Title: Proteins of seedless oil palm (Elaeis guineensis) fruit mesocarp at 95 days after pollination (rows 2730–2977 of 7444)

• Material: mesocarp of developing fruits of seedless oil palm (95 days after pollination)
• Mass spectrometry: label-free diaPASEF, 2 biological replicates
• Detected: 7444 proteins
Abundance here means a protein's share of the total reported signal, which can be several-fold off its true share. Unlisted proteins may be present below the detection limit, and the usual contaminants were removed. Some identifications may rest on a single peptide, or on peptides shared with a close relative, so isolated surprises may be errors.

XP_010908052.1 uncharacterized protein LOC105034542 isoform X1 (ncbi_105034542): 44 ppm; XP_010926423.3 smoothelin-like (ncbi_105048706): 44 ppm; XP_010934752.1 FT-interacting protein 3 (ncbi_105054838): 44 ppm; XP_010942138.1 uncharacterized protein At2g39795, mitochondrial (ncbi_105060225): 44 ppm; XP_010932864.1 glutathione reductase, chloroplastic (ncbi_105053424): 44 ppm; XP_010922081.1 peptidyl-prolyl cis-trans isomerase CYP22 isoform X1 (ncbi_105045484): 44 ppm; XP_010919221.1 xyloglucan endotransglucosylase/hydrolase protein 31 (ncbi_105043392): 44 ppm; XP_010922580.1 pyruvate decarboxylase 2 (ncbi_105045855): 44 ppm; XP_010918780.1 signal recognition particle receptor subunit beta isoform X1 (ncbi_105043063): 44 ppm; XP_029123629.1 serine/threonine-protein phosphatase PP2A-2 catalytic subunit isoform X1 (ncbi_105054619): 44 ppm; XP_010928893.1 uncharacterized protein LOC105050527 (ncbi_105050527): 44 ppm; XP_010927891.1 hydroxyacylglutathione hydrolase 2, mitochondrial (ncbi_105049828): 44 ppm; XP_010914643.1 serine carboxypeptidase-like 26 (ncbi_105039983): 44 ppm; XP_010940373.1 E3 ubiquitin-protein ligase RING1-like (ncbi_105058975): 44 ppm; XP_010933652.1 uncharacterized protein LOC105053988 isoform X1 (ncbi_105053988): 44 ppm; XP_010924074.1 putative clathrin assembly protein At2g01600 (ncbi_105047008): 44 ppm; XP_010942989.1 uncharacterized protein LOC105060835 isoform X1 (ncbi_105060835): 43 ppm; XP_010942212.1 spermidine synthase 1 (ncbi_105060266): 43 ppm; XP_010934233.1 probable aldehyde dehydrogenase isoform X1 (ncbi_105054405): 43 ppm; XP_010931545.1 cytochrome P450 98A2 (ncbi_105052441): 43 ppm.
XP_010922832.1 bifunctional bis(5'-adenosyl)-triphosphatase/adenylylsulfatase FHIT (ncbi_105046045): 43 ppm; XP_010941151.1 uncharacterized protein LOC105059524 (ncbi_105059524): 43 ppm; XP_010939922.1 omega-amidase, chloroplastic (ncbi_105058641): 43 ppm; XP_010938324.2 UDP-glycosyltransferase 91C1 (ncbi_105057419): 43 ppm; XP_010916619.1 protein WEAK CHLOROPLAST MOVEMENT UNDER BLUE LIGHT 1 (ncbi_105041369): 43 ppm; XP_010916870.1 multifunctional methyltransferase subunit TRM112 homolog A (ncbi_105041611): 43 ppm; XP_010907958.1 uncharacterized protein LOC105034473 isoform X1 (ncbi_105034473): 43 ppm; XP_010924990.2 LOW QUALITY PROTEIN: calumenin-B (ncbi_105047657): 43 ppm; XP_010905329.1 L-type lectin-domain containing receptor kinase IX.1 isoform X1 (ncbi_105032562): 43 ppm; XP_010924304.1 signaling mucin HKR1 (ncbi_105047186): 43 ppm; XP_010918921.1 C2 domain-containing protein At1g53590 isoform X1 (ncbi_105043172): 43 ppm; XP_010918788.1 anthocyanin 5-aromatic acyltransferase (ncbi_105043068): 43 ppm; XP_010934764.1 tubulin beta chain (ncbi_105054846): 43 ppm; XP_010915837.1 TOM1-like protein 9 isoform X1 (ncbi_105040832): 43 ppm; XP_010918997.1 PGR5-like protein 1A, chloroplastic (ncbi_105043224): 43 ppm; XP_010930751.1 short-chain dehydrogenase TIC 32, chloroplastic-like (ncbi_105051826): 43 ppm; XP_010924997.1 glyoxylate/succinic semialdehyde reductase 2, chloroplastic isoform X1 (ncbi_105047663): 43 ppm; XP_010913997.1 ubiquitin-conjugating enzyme E2 8 (ncbi_105039520): 43 ppm; XP_010904872.1 uncharacterized protein At2g34460, chloroplastic isoform X1 (ncbi_105032193): 43 ppm; XP_019708003.1 probable protein phosphatase 2C 59 isoform X1 (ncbi_105050830): 43 ppm.
XP_010905955.2 glutathione hydrolase 1 (ncbi_105033021): 43 ppm; XP_010928705.1 mannosyl-oligosaccharide 1,2-alpha-mannosidase MNS1 (ncbi_105050404): 43 ppm; XP_010928833.1 linoleate 13S-lipoxygenase 2-1, chloroplastic (ncbi_105050486): 43 ppm; XP_010940082.1 putative H/ACA ribonucleoprotein complex subunit 1-like protein 1 (ncbi_105058749): 43 ppm; XP_010920693.1 coatomer subunit zeta-2 isoform X1 (ncbi_105044472): 43 ppm; XP_010938037.1 thioredoxin H4-1 (ncbi_105057221): 43 ppm; XP_019701855.1 protein transport protein Sec24-like At4g32640 (ncbi_105032449): 43 ppm; XP_010939579.1 beta-galactosidase 2 (ncbi_105058345): 43 ppm; XP_019701852.1 E3 ubiquitin-protein ligase UPL2 (ncbi_105032451): 43 ppm; XP_010907905.1 pto-interacting protein 1 isoform X1 (ncbi_105034436): 43 ppm; XP_010924587.1 uncharacterized protein LOC105047371 isoform X1 (ncbi_105047371): 43 ppm; XP_010921331.1 pyruvate kinase, cytosolic isozyme (ncbi_105044926): 43 ppm; XP_010943626.1 uncharacterized protein LOC105061315 (ncbi_105061315): 43 ppm; XP_010908428.1 ascorbate-specific transmembrane electron transporter 2 (ncbi_105034830): 42 ppm; XP_010927212.1 eukaryotic initiation factor 4A-15 (ncbi_105049302): 42 ppm; XP_010931848.1 probable ADP-ribosylation factor GTPase-activating protein AGD14 isoform X1 (ncbi_105052384): 42 ppm; XP_010906564.1 PI-PLC X domain-containing protein At5g67130 (ncbi_105033443): 42 ppm; XP_029123480.1 auxin response factor 12 isoform X1 (ncbi_105055363): 42 ppm; XP_010924005.1 multiple organellar RNA editing factor 9, chloroplastic (ncbi_105046949): 42 ppm; XP_010914111.1 aspartate carbamoyltransferase, chloroplastic (ncbi_105039606): 42 ppm.
XP_029118288.1 uncharacterized protein LOC105037214 isoform X1 (ncbi_105037214): 42 ppm; XP_010917183.1 germin-like protein 8-14 (ncbi_105041834): 42 ppm; XP_010922405.3 histone H2B (ncbi_105045733): 42 ppm; XP_010934370.1 phosphoglycerate mutase-like protein 1 (ncbi_105054533): 42 ppm; XP_019702424.1 universal stress protein PHOS32 isoform X1 (ncbi_105034060): 42 ppm; XP_010912493.1 fructose-bisphosphate aldolase, chloroplastic (ncbi_105038393): 42 ppm; XP_010928279.1 protein TPR3 (ncbi_105050107): 42 ppm; XP_010924870.1 zinc finger CCCH domain-containing protein 8 isoform X1 (ncbi_105047583): 42 ppm; XP_010910143.1 phosphoribosylamine--glycine ligase (ncbi_105036098): 42 ppm; XP_029121536.1 uncharacterized protein LOC105048979 isoform X1 (ncbi_105048979): 42 ppm; XP_010924485.1 probable serine acetyltransferase 1 (ncbi_105047309): 42 ppm; XP_010932300.1 nucleoside diphosphate kinase 2, chloroplastic isoform X1 (ncbi_105053002): 42 ppm; XP_010915394.1 NADP-dependent malic enzyme (ncbi_105040530): 42 ppm; XP_010927314.1 AT-hook motif nuclear-localized protein 10 (ncbi_105049389): 42 ppm; XP_010934934.1 ER membrane protein complex subunit 2-A (ncbi_105054963): 42 ppm; XP_010907839.1 50S ribosomal protein L6, chloroplastic (ncbi_105034395): 42 ppm; XP_010906029.1 uncharacterized protein LOC105033073 (ncbi_105033073): 42 ppm; XP_019704028.1 ATP-citrate synthase alpha chain protein 2 isoform X1 (ncbi_105040030): 42 ppm; XP_010934677.1 cysteine--tRNA ligase, chloroplastic/mitochondrial isoform X1 (ncbi_105054784): 42 ppm; XP_019703258.1 AAA-ATPase ASD, mitochondrial, partial (ncbi_109505261): 42 ppm.
XP_010922851.1 methylenetetrahydrofolate reductase 1 (ncbi_105046056): 42 ppm; XP_010937096.1 remorin 4.1 (ncbi_105056564): 42 ppm; XP_010928051.1 calcineurin B-like protein 3 isoform X1 (ncbi_105049942): 42 ppm; XP_010913220.1 trigger factor-like protein TIG, Chloroplastic (ncbi_105038969): 42 ppm; XP_010919949.1 inosine-5'-monophosphate dehydrogenase (ncbi_105043919): 42 ppm; XP_010921064.1 U2 small nuclear ribonucleoprotein B'' (ncbi_105044762): 42 ppm; XP_010923517.1 transmembrane emp24 domain-containing protein p24beta3 isoform X1 (ncbi_105046586): 42 ppm; XP_010926477.1 tubulin beta-5 chain (ncbi_105048741): 42 ppm; XP_010929337.1 GATA transcription factor 20 (ncbi_105050850): 42 ppm; XP_010908968.1 protein MET1, chloroplastic (ncbi_105035206): 42 ppm; XP_010924771.1 reticulon-like protein B2 (ncbi_105047524): 42 ppm; XP_010926151.1 microsomal glutathione S-transferase 3 (ncbi_105048526): 42 ppm; XP_010935233.1 cytokinin riboside 5'-monophosphate phosphoribohydrolase LOG3 isoform X1 (ncbi_105055182): 42 ppm; XP_010923961.1 60S ribosomal protein L44 (ncbi_105046908): 42 ppm; XP_029121166.1 3-hydroxyisobutyryl-CoA hydrolase-like protein 3, mitochondrial isoform X1 (ncbi_105047741): 42 ppm; XP_010909270.1 endo-1,3 (ncbi_105035420): 42 ppm; XP_010924612.2 phosphoenolpyruvate carboxylase 2 (ncbi_105047390): 42 ppm; XP_010917203.1 UMP-CMP kinase 3 (ncbi_105041851): 42 ppm; XP_029120222.1 uncharacterized protein LOC105044384 (ncbi_105044384): 42 ppm; XP_010922080.1 phosphatidylinositol 3,4,5-trisphosphate 3-phosphatase and protein-tyrosine-phosphatase PTEN2A (ncbi_105045483): 42 ppm.
XP_010906615.1 BAG family molecular chaperone regulator 7 (ncbi_105033484): 42 ppm; XP_010926240.1 UBP1-associated protein 2B isoform X1 (ncbi_105048592): 42 ppm; XP_010916848.1 14-3-3 protein 7 isoform X1 (ncbi_105041602): 42 ppm; XP_010911191.1 TSET complex member tstD (ncbi_105043939): 42 ppm; XP_010934049.2 ubiquitin-conjugating enzyme E2 variant 1D (ncbi_105054259): 41 ppm; XP_010937107.1 NAP1-related protein 2 isoform X1 (ncbi_105056571): 41 ppm; XP_010904667.1 reticulon-like protein B8 (ncbi_105032032): 41 ppm; XP_010924172.1 sorbitol dehydrogenase isoform X1 (ncbi_105047077): 41 ppm; XP_010932113.1 ribose-phosphate pyrophosphokinase 4 (ncbi_105052850): 41 ppm; XP_029118717.1 plasma membrane ATPase isoform X1 (ncbi_105039662): 41 ppm; XP_010905287.1 secretory carrier-associated membrane protein 2 isoform X1 (ncbi_105032521): 41 ppm; XP_010924711.1 ubiquitin domain-containing protein 1 isoform X1 (ncbi_105047479): 41 ppm; XP_010913809.1 probable protein phosphatase 2C 44 (ncbi_105039367): 41 ppm; XP_010936789.1 phosphoribosylglycinamide formyltransferase, chloroplastic (ncbi_105056327): 41 ppm; XP_010919842.1 expansin-like B1 (ncbi_105043824): 41 ppm; XP_010923192.1 universal stress protein PHOS32 (ncbi_105046331): 41 ppm; XP_010921464.1 uncharacterized protein LOC105045011 (ncbi_105045011): 41 ppm; XP_010930251.1 ER membrane protein complex subunit 10 (ncbi_105051477): 41 ppm; XP_010927631.1 thioredoxin F, chloroplastic (ncbi_105049612): 41 ppm; XP_029118778.1 U1 small nuclear ribonucleoprotein A isoform X1 (ncbi_105039865): 41 ppm.
XP_010940147.1 NEDD8-conjugating enzyme Ubc12 isoform X1 (ncbi_105058800): 41 ppm; XP_010908263.1 membrane steroid-binding protein 2 (ncbi_105034707): 41 ppm; XP_019705615.1 protein RETICULATA-RELATED 1, chloroplastic (ncbi_105032928): 41 ppm; XP_010926979.1 ankyrin repeat domain-containing protein 2A (ncbi_105049117): 41 ppm; XP_010912919.1 ribonuclease 3 (ncbi_105038719): 41 ppm; XP_010935558.1 transcription factor TCP7 (ncbi_105055447): 41 ppm; XP_010916336.1 polyadenylate-binding protein-interacting protein 6 (ncbi_105041177): 41 ppm; XP_010914930.1 uncharacterized protein LOC105040204 (ncbi_105040204): 41 ppm; XP_010923874.1 L-ascorbate oxidase homolog (ncbi_105046838): 41 ppm; XP_010904719.1 alpha-L-arabinofuranosidase 1 (ncbi_105032074): 41 ppm; XP_010926766.1 polyphenol oxidase, chloroplastic (ncbi_105048962): 41 ppm; XP_010912448.1 COP9 signalosome complex subunit 8 isoform X1 (ncbi_105038359): 41 ppm; XP_010923630.1 eukaryotic translation initiation factor 3 subunit M (ncbi_105046671): 41 ppm; XP_010926404.1 DAZ-associated protein 1 (ncbi_105048696): 41 ppm; XP_010940712.1 28 kDa ribonucleoprotein, chloroplastic isoform X1 (ncbi_105059178): 41 ppm; XP_010918273.1 L-type lectin-domain containing receptor kinase IV.2 (ncbi_105042673): 41 ppm; XP_010942097.1 uncharacterized protein LOC105060185 (ncbi_105060185): 41 ppm; XP_010905020.1 eukaryotic translation initiation factor (ncbi_105032308): 41 ppm; XP_010935982.1 translation initiation factor eIF-2B subunit epsilon (ncbi_105055727): 41 ppm; XP_010932248.1 isocitrate dehydrogenase (ncbi_105052961): 41 ppm.
XP_010916095.1 peptide methionine sulfoxide reductase B1, chloroplastic isoform X1 (ncbi_105041011): 41 ppm; XP_029118196.1 probable phosphoribosylformylglycinamidine synthase, chloroplastic/mitochondrial (ncbi_105034736): 41 ppm; XP_029116469.1 pectin acetylesterase 8 isoform X1 (ncbi_105060829): 41 ppm; XP_010935739.1 stem-specific protein TSJT1 (ncbi_105055578): 41 ppm; XP_010935254.1 1,4-alpha-glucan-branching enzyme, chloroplastic/amyloplastic (ncbi_105055201): 41 ppm; XP_010938673.1 uncharacterized protein LOC105057684 (ncbi_105057684): 41 ppm; XP_010915141.1 glutamine--tRNA ligase isoform X1 (ncbi_105040359): 41 ppm; XP_010921390.1 LOW QUALITY PROTEIN: ABC transporter I family member 20 (ncbi_105044967): 41 ppm; XP_010933564.1 expansin-like B1 (ncbi_105053923): 40 ppm; XP_010933688.1 14 kDa proline-rich protein DC2.15-like (ncbi_105054017): 40 ppm; XP_010934735.1 SNF1-related protein kinase regulatory subunit gamma-1-like (ncbi_105054802): 40 ppm; XP_010924068.1 photosystem II repair protein PSB27-H1, chloroplastic (ncbi_105047004): 40 ppm; XP_010931947.1 uncharacterized protein LOC105052722 (ncbi_105052722): 40 ppm; XP_010941479.1 pto-interacting protein 1 (ncbi_105059752): 40 ppm; XP_010937281.1 phosphoinositide phosphatase SAC2 (ncbi_105056685): 40 ppm; XP_010927633.1 basic leucine zipper and W2 domain-containing protein 2 (ncbi_105049615): 40 ppm; XP_010925493.1 abscisic acid receptor PYL2-like (ncbi_105048010): 40 ppm; XP_010905630.1 upstream activation factor subunit spp27 isoform X1 (ncbi_105032769): 40 ppm; XP_019704858.1 nuclear pore complex protein NUP1 isoform X1 (ncbi_105042431): 40 ppm; XP_010909639.1 serine/arginine-rich splicing factor RS2Z32 isoform X1 (ncbi_105035690): 40 ppm.
XP_010907189.1 17.6 kDa class I heat shock protein (ncbi_105033911): 40 ppm; XP_010930773.1 patellin-3 (ncbi_105051838): 40 ppm; XP_010918067.2 3-isopropylmalate dehydratase large subunit, chloroplastic-like (ncbi_105042511): 40 ppm; XP_010941044.1 3-phosphoshikimate 1-carboxyvinyltransferase 2 isoform X1 (ncbi_105059449): 40 ppm; XP_010925904.1 ER membrane protein complex subunit 1 (ncbi_105048316): 40 ppm; XP_010905180.1 uncharacterized protein LOC105032430 isoform X1 (ncbi_105032430): 40 ppm; XP_010933487.1 acetylornithine deacetylase isoform X1 (ncbi_105053869): 40 ppm; XP_010907122.1 diphosphomevalonate decarboxylase MVD2, peroxisomal (ncbi_105033863): 40 ppm; XP_010920819.1 probable AMP deaminase (ncbi_105044580): 40 ppm; XP_010920630.1 inner membrane protein PPF-1, chloroplastic (ncbi_105044437): 40 ppm; XP_010928445.1 CDK5RAP3-like protein isoform X1 (ncbi_105050212): 40 ppm; XP_010932473.1 activator of 90 kDa heat shock protein ATPase homolog (ncbi_105053125): 40 ppm; XP_010943700.1 pto-interacting protein 1 (ncbi_105061373): 40 ppm; XP_019702990.1 chloroplastic lipocalin (ncbi_105035759): 40 ppm; XP_010920151.1 thiosulfate sulfurtransferase 18 isoform X1 (ncbi_105044061): 40 ppm; XP_010911567.1 ATP-dependent Clp protease proteolytic subunit 6, chloroplastic (ncbi_105037624): 40 ppm; XP_010940473.2 uncharacterized protein LOC105059036 (ncbi_105059036): 40 ppm; XP_010918444.1 protochlorophyllide reductase (ncbi_105042811): 40 ppm; XP_019708186.1 endochitinase EP3 (ncbi_105051630): 40 ppm; XP_010928275.1 protein OS-9 homolog (ncbi_105050103): 40 ppm.
XP_010910854.1 mitochondrial carnitine/acylcarnitine carrier-like protein isoform X1 (ncbi_105036817): 40 ppm; XP_010924147.1 uncharacterized protein LOC105047056 isoform X1 (ncbi_105047056): 40 ppm; XP_010943867.1 novel plant SNARE 13 (ncbi_105061504): 40 ppm; XP_010940159.1 isocitrate dehydrogenase (ncbi_105058809): 40 ppm; XP_010909951.1 signal recognition particle 54 kDa protein 2 (ncbi_105035935): 39 ppm; XP_010940006.2 uncharacterized protein At1g26090, chloroplastic (ncbi_105058694): 39 ppm; XP_019704893.1 ubiquitin carboxyl-terminal hydrolase 12 isoform X1 (ncbi_105042399): 39 ppm; XP_010904876.1 persulfide dioxygenase ETHE1 homolog, mitochondrial isoform X1 (ncbi_105032196): 39 ppm; XP_010923949.1 probable dolichyl-diphosphooligosaccharide--protein glycosyltransferase subunit 3B (ncbi_105046901): 39 ppm; XP_010931190.1 delta-1-pyrroline-5-carboxylate synthase isoform X1 (ncbi_105052168): 39 ppm; XP_010930476.1 uncharacterized protein LOC105051655 (ncbi_105051655): 39 ppm; XP_010926795.1 uncharacterized protein LOC105048974 (ncbi_105048974): 39 ppm; XP_010924153.1 EEF1A lysine methyltransferase 2 (ncbi_105047060): 39 ppm; XP_010909216.1 UPF0664 stress-induced protein C29B12.11c (ncbi_105035368): 39 ppm; XP_010934057.1 pectinesterase inhibitor 9 (ncbi_105054266): 39 ppm; XP_010909977.1 DNA-directed RNA polymerases I and III subunit RPAC2 (ncbi_105035955): 39 ppm; XP_010940921.1 LRR receptor-like serine/threonine-protein kinase ERL1 (ncbi_105059353): 39 ppm; XP_010926048.1 uncharacterized protein LOC105048443 (ncbi_105048443): 39 ppm; XP_010922235.1 probable calcium-binding protein CML49 (ncbi_105045585): 39 ppm; XP_010930366.1 22.7 kDa class IV heat shock protein (ncbi_105051562): 39 ppm.
XP_010927814.1 survival of motor neuron-related-splicing factor 30 (ncbi_105049768): 39 ppm; XP_010924162.1 uncharacterized protein LOC105047069 isoform X1 (ncbi_105047069): 39 ppm; XP_010936049.1 uncharacterized protein LOC105055770 (ncbi_105055770): 39 ppm; XP_010927528.1 chaperone protein ClpB3, mitochondrial (ncbi_105049549): 39 ppm; XP_029120753.1 nuclear pore complex protein NUP93A (ncbi_105045233): 39 ppm; XP_010909453.1 protoporphyrinogen oxidase, chloroplastic (ncbi_105035555): 39 ppm; XP_010924747.1 beta-adaptin-like protein A (ncbi_105047505): 39 ppm; XP_010942586.1 uncharacterized protein LOC105060527 (ncbi_105060527): 39 ppm; XP_029120900.1 reticulon-4-interacting protein 1, mitochondrial (ncbi_105044612): 39 ppm; XP_010933385.1 SKP1-like protein 12 (ncbi_105053795): 39 ppm; XP_010906963.1 probable calcium-binding protein CML48 (ncbi_105033753): 39 ppm; XP_010929892.1 ATP synthase gamma chain 1, chloroplastic (ncbi_105051242): 39 ppm; XP_010915668.1 abscisic acid receptor PYL8 (ncbi_105040709): 39 ppm; XP_010922388.1 coatomer subunit zeta-1 isoform X1 (ncbi_105045718): 39 ppm; XP_010928887.1 65-kDa microtubule-associated protein 1 (ncbi_105050525): 39 ppm; XP_010911541.1 ras-related protein RABC1 (ncbi_105037595): 39 ppm; XP_010917448.1 uncharacterized protein LOC105042043 isoform X1 (ncbi_105042043): 39 ppm; XP_019710603.1 protein ELF4-LIKE 3 (ncbi_105058637): 39 ppm; XP_010936480.1 phosphoserine phosphatase, chloroplastic isoform X1 (ncbi_105056098): 39 ppm; XP_010924680.1 trifunctional UDP-glucose 4,6-dehydratase/UDP-4-keto-6-deoxy-D-glucose 3,5-epimerase/UDP-4-keto-L-rhamnose-reductase RHM3 (ncbi_105047457): 39 ppm.
XP_010943282.1 xylulose kinase 2 (ncbi_105061047): 39 ppm; XP_010927169.1 UDP-N-acetylglucosamine transferase subunit ALG13 homolog isoform X1 (ncbi_105049269): 39 ppm; XP_019702180.1 protein FLX-like 3 isoform X1 (ncbi_105033341): 39 ppm; XP_010922329.1 glucan endo-1,3-beta-glucosidase (ncbi_105045664): 39 ppm; XP_010924206.1 GDSL esterase/lipase CPRD49 (ncbi_105047100): 39 ppm; XP_010932280.1 ALBINO3-like protein 1, chloroplastic (ncbi_105052988): 39 ppm; XP_010937798.1 probable 6-phosphogluconolactonase 2 (ncbi_105057053): 39 ppm; XP_010935643.1 splicing factor U2af large subunit A isoform X1 (ncbi_105055498): 39 ppm; XP_029124280.1 UBP1-associated protein 2B (ncbi_105058379): 39 ppm; XP_019702089.2 LOW QUALITY PROTEIN: ATP-dependent Clp protease ATP-binding subunit CLPT1, chloroplastic (ncbi_105033092): 38 ppm; XP_010914916.1 monothiol glutaredoxin-S4, mitochondrial (ncbi_105040193): 38 ppm; XP_010941076.1 doublesex and mab-3 related transcription factor 3, truncated (ncbi_105059474): 38 ppm; XP_010907352.1 putative deoxyribonuclease TATDN1 (ncbi_105034028): 38 ppm; XP_010939627.1 endoplasmic reticulum-Golgi intermediate compartment protein 3 (ncbi_105058401): 38 ppm; XP_010906159.1 glycerophosphodiester phosphodiesterase GDPD6 (ncbi_105033167): 38 ppm; XP_010942967.1 U-box domain-containing protein 4 isoform X1 (ncbi_105060825): 38 ppm; XP_010919128.1 CAAX prenyl protease 1 homolog (ncbi_105043320): 38 ppm; XP_010923784.1 protein PAT1 homolog 1 (ncbi_105046771): 38 ppm; XP_010932585.1 ADP-ribosylation factor-like protein 8c (ncbi_105053201): 38 ppm; XP_010930924.1 uncharacterized protein LOC105051961 (ncbi_105051961): 38 ppm.
XP_010905855.1 30S ribosomal protein 3, chloroplastic (ncbi_105032952): 38 ppm; XP_010913474.1 uncharacterized protein LOC105039148 isoform X1 (ncbi_105039148): 38 ppm; XP_010940361.1 dihydroorotate dehydrogenase (quinone), mitochondrial isoform X1 (ncbi_105058967): 38 ppm; XP_010929062.1 serine/threonine-protein phosphatase 2A 65 kDa regulatory subunit A beta isoform (ncbi_105050655): 38 ppm; XP_010915720.1 probable inactive receptor kinase At4g23740 (ncbi_105040745): 38 ppm; XP_010911494.2 omega-amidase, chloroplastic, partial (ncbi_105037541): 38 ppm; XP_010907443.1 interactor of constitutive active ROPs 2, chloroplastic isoform X1 (ncbi_105034111): 38 ppm; XP_010937086.1 ran guanine nucleotide release factor isoform X1 (ncbi_105056561): 38 ppm.